**CAALFM_C703030WA, Uncharacterized protein in Candida albicans**

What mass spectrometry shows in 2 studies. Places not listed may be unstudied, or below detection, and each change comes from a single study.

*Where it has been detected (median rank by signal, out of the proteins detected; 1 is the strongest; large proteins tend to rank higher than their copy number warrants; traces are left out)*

- cultured cells [#2800 of 4300 (1 study)]

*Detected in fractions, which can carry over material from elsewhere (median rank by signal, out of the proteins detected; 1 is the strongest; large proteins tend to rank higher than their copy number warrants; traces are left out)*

- cultured cells, mitochondria [#390 of 2000 (1 study)]

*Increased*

- gid5 deletion vs wild type [Candida albicans cells]: 2.3× (n=3)
- gid4 deletion vs wild type, before copper stress [Candida albicans cells]: 1.6× (n=3)